Polyhomeotic homolog 2 (Phc2), Rattus norvegicus

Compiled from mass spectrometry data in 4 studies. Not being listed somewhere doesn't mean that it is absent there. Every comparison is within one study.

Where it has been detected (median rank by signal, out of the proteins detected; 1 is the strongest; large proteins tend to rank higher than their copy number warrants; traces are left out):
INS-1E cells [no. 2300 of 10000 (1 study)]
atrial cardiomyocytes [no. 2600 of 4400 (1 study)]
heart primordium [no. 3900 of 7200 (1 study)]
heart [no. 4400 of 6700 (1 study)]

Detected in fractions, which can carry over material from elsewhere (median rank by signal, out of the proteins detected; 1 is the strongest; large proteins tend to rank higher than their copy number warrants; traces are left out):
INS-1E cells, nucleus [no. 830 of 9300 (1 study)]
INS-1E cells, membranes [no. 1300 of 9300 (1 study)]

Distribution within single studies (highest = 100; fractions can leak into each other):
fractions of INS-1E cells: nucleus 100, membranes 35, whole 18, cytoplasm 2

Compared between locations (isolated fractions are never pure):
Rattus norvegicus INS-1E cells | cytoplasm vs total lysate | 11× lower (n=3)
Rattus norvegicus INS-1E cells | membrane fraction vs total lysate | 1.6× higher (n=3)
Rattus norvegicus INS-1E cells | nucleus vs total lysate | 5.3× higher (n=3)